**DENND2D DENN domain-containing protein 2D in Homo sapiens [Q9H6A0]**

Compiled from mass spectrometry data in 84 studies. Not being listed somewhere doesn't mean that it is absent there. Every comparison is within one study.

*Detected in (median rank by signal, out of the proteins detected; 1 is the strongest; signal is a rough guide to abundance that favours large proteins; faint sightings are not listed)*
- naive T cells | #1700 of 5400 (1 study)
- CD8+ T cells | #1200 of 2400 (2 studies, 860 to 1600)
- CD3+ T cells | #1600 of 3100 (1 study)
- pancreas | #2200 of 6200 (1 study)
- CD4+CCR6+ T cells | #2000 of 5000 (1 study)
- blood neutrophils | #1800 of 3900 (2 studies, 1000 to 2600)
- conventional CD4+ T cells | #1600 of 3000 (1 study)
- vertebra bone marrow | #2300 of 5400 (1 study)
- patient-derived tumoroids | #2500 of 6600 (1 study)
- temporal lobe | #1900 of 3800 (1 study)
- memory T cells | #2400 of 5500 (1 study)
- HMy2.C1R cells | #3000 of 7700 (1 study)
- ovarian tumor | #3300 of 8900 (1 study)
- KM12C cells | #2900 of 6800 (1 study)
- colon | #2700 of 5600 (2 studies, 1300 to 4000)
- nasal epithelium ALI culture (Homo sapiens with Severe acute respiratory syndrome coronavirus 2) | #2400 of 4300 (1 study)
- KM12SM cells | #2900 of 6700 (1 study)
- nasal epithelium ALI culture | #2400 of 4300 (1 study)
- CD8+ CAR-T cells | #2900 of 6400 (1 study)
- T cells | #2300 of 4000 (3 studies, 790 to 2600)
- mammary xenograft tumor (Homo sapiens with Mus musculus) | #3400 of 8300 (1 study)
- CD4+ T cells | #3400 of 7700 (2 studies, 3000 to 3700)
- peripheral blood mononuclear cells | #3100 of 5900 (5 studies, 1100 to 4200)
- colon goblet cells | #3300 of 6800 (1 study)
- neutrophils | #2900 of 5000 (1 study)
- urinary bladder | #2800 of 4600 (1 study)
- transplanted colon organoids | #2900 of 4700 (1 study)
- MCF10A cells | #3400 of 6300 (1 study)
- OCI-Ly1 cells | #3800 of 7900 (1 study)
- CD4+ CAR-T cells | #3100 of 5100 (1 study)
- SW1463 cells | #4100 of 8600 (1 study)
- KM12 cells | #3600 of 6700 (1 study)
- pelvis bone marrow | #3300 of 5500 (1 study)
- pelvis | #3300 of 5400 (1 study)
- A431 cells | #4000 of 7900 (1 study)
- urothelial cells | #3900 of 7500 (1 study)
- KM12L4a cells | #3400 of 5600 (1 study)
- urothelial cells (Homo sapiens with BK polyomavirus) | #3900 of 7500 (1 study)
- THP-1 cells | #3600 of 6200 (1 study)
- T47D cells | #3500 of 5900 (1 study)
- intestinal organoid monolayers (Homo sapiens with microbial community) | #3700 of 6300 (1 study)
- colorectal cancer organoids | #3700 of 6300 (2 studies, 3600 to 3800)
- lung | #4900 of 9800 (2 studies, 4800 to 5100)
- LS1034 cells | #4400 of 7900 (1 study)
- U937 cells | #4000 of 6400 (1 study)
- colon organoids | #4300 of 7500 (1 study)
- MOLT-4 cells | #3800 of 5600 (2 studies, 3400 to 4100)
- cervical squamous cell carcinoma cells | #4000 of 6300 (1 study)
- Ishikawa cells | #4200 of 6800 (1 study)
- SD-1 cells | #3800 of 5700 (1 study)
- GP2d cells | #4200 of 6700 (1 study)
- SW620 cells | #4200 of 6800 (1 study)
- jejunal mucosa | #4200 of 6400 (1 study)
- jejunal enterocytes | #4100 of 6200 (1 study)
- MCF-7 cells | #4700 of 7900 (8 studies, middle half 4300 to 5200)
- U1 cells (Homo sapiens with Human immunodeficiency virus 1) | #4300 of 6400 (1 study)
- HT-29 cells | #5300 of 9400 (2 studies, 4600 to 6000)
- LS180 cells | #5700 of 11000 (1 study)
- enteroids | #4400 of 6300 (1 study)
- skin organoid epidermis | #4800 of 7100 (1 study)
- renal proximal tubular epithelial cells | #4900 of 7500 (1 study)
- renal proximal tubular epithelial cells (Homo sapiens with BK polyomavirus) | #5000 of 7500 (1 study)
- MIA PaCa-2 cells | #5600 of 8600 (1 study)
- lymphoma cell lines | #5900 of 9100 (1 study)
- KYSE-270 cells | #5700 of 8300 (1 study)
- colorectal tumor | #6700 of 10000 (1 study)
- HEK293 cells | #7100 of 11000 (1 study)
- Merkel cell carcinoma xenograft tumor (Homo sapiens with Mus musculus) | #7300 of 11000 (1 study)

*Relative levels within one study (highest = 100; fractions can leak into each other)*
- large intestine cancer cell lines 100, upper aerodigestive tract cancer cell lines 58, lung cancer cell lines 53, breast cancer cell lines 46, down to soft tissue cancer cell lines 13
- SK-BR-3 cells 100, HCC70 cells 83, MCF7 cells 82, LCC2 cells 79, down to HCC1187 cells 23
- T47D cells 100, HCC1419 cells 63, MCF7 cells 60, HCC38 cells 47, down to SUM149PT cells 17
- MDA-MB-453 cells 100, SUM185PE cells 58, MDA-MB-231 cells 58, HCC1937 cells 56, down to HCC2157 cells 23
- MHH-CALL-4 cells 100, TMD5 cells 71, LC4-1 cells 70, NALM-16 cells 70, down to DND-41 cells 10

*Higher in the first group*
- human induced pluripotent stem cells differentiated into keratinocytes in culture | day 17 of differentiation vs day 0 | quantified only in Day 17 (n=5)
- human MCF10A cells | TGF-β1 (10 days) vs untreated | 1.4-fold (n=2)
- human MCF7 breast cancer cells | long-term estrogen-deprived (LTED) cells in their own estrogen-free medium vs parental cells in normal medium | 1.6-fold (n=3)
- human MCF7 breast cancer cells | long-term estrogen deprivation vs parental regular medium | 1.7-fold (n=3)
- in vitro differentiated human SGBS adipocytes | 10 µM TCBPA vs DMSO (4 days) | 1.9-fold (n=4)
- PMA-differentiated human THP-1 macrophages | MVA infection (12 h) vs mock-infected (12 h) | 1.4-fold (n=2)
- PMA-differentiated human THP-1 macrophages | MVA infection with cytosine arabinoside (12 h) vs mock-infected (12 h) | 1.4-fold (n=2)
- human U1 promonocytic cells latently infected with HIV-1 | DON vs untreated | 1.4-fold (n=3)

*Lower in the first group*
- human 22Rv1 prostate cancer cells vs human RWPE-1 benign prostate epithelial cells | 22Rv1 prostate cancer cells vs benign RWPE-1 cells, both in MEM | quantified only in RWPE-1 MEM (n=3)
- primary B cells isolated from human peripheral blood and cultured | EBV infection (4 days) vs uninfected | 1.6-fold (n=3)
- primary B cells isolated from human peripheral blood and cultured | EBV infection (7 days) vs uninfected | 1.7-fold (n=3)
- primary B cells isolated from human peripheral blood and cultured | EBV infection (14 days) vs uninfected | 1.7-fold (n=3)
- primary B cells isolated from human peripheral blood and cultured | EBV infection (28 days) vs uninfected | 1.7-fold (n=3)
- laser-microdissected epithelial cells from human fallopian tube lesions and high-grade serous carcinoma | STIL vs FOXJ1-negative epithelium | 1.6-fold (n=8)
- human HCC827 lung adenocarcinoma cells | gefitinib-resistant HCC827/GR vs parental HCC827 | 2.5-fold (n=3)
- human induced pluripotent stem cells 201B7 vs human dermal fibroblasts HDF1388 in culture | iPSC 201B7 vs parental dermal fibroblasts | quantified only in Fibroblasts (n=3)
- human induced pluripotent stem cells differentiated into keratinocytes in culture | passage 0 vs day 17 of differentiation | 2.3-fold (n=5)
- human LNCaP prostate cancer cells vs human RWPE-1 benign prostate epithelial cells | LNCaP prostate cancer cells vs benign RWPE-1 cells, both in MEM | quantified only in RWPE-1 MEM (n=3)
- early-stage non-small cell lung cancer tumours | large cell neuroendocrine carcinoma vs adenocarcinoma | 1.5-fold (n=10)

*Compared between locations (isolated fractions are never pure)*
- Homo sapiens CD4+ T cells | nucleus vs cytosol, resting cells | 2.2-fold higher (n=3)
- Homo sapiens | CD8+ T cells vs B cells | 2.8-fold higher (n=4)
- Homo sapiens | regulatory T cells vs conventional CD4+ T cells | 2.2-fold lower (n=3)
- Homo sapiens | skull vs pelvis | 1.9-fold lower (n=15)